# CDH17 (Cadherin 17) in Sus scrofa

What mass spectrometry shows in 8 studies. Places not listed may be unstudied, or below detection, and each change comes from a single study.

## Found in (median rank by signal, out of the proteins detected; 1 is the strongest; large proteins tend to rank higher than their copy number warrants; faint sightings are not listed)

  proximal colon  no. 90 of 3500 (1 study)
  distal colon  no. 98 of 3200 (1 study)
  cecum  no. 110 of 3500 (1 study)
  jejunum  no. 130 of 3500 (1 study)
  ileum  no. 150 of 3300 (1 study)
  duodenum  no. 180 of 3500 (1 study)
  stomach pylorus  no. 250 of 3000 (1 study)
  ileal contents  no. 89 of 270 (1 study)
  jejunum  no. 290 of 1300 (1 study)
  feces (microbial community with Sus scrofa domesticus)  no. 110 of 160 (1 study)
  jejunum (Sus scrofa domesticus with Porcine epidemic diarrhea virus)  no. 370 of 1300 (1 study)
  stomach fundus  no. 610 of 2400 (1 study)
  blood plasma  no. 410 of 1000 (1 study)
  endometrium  no. 1300 of 5100 (1 study)
  liver  no. 2900 of 5600 (1 study)
  pancreas  no. 3300 of 6000 (1 study)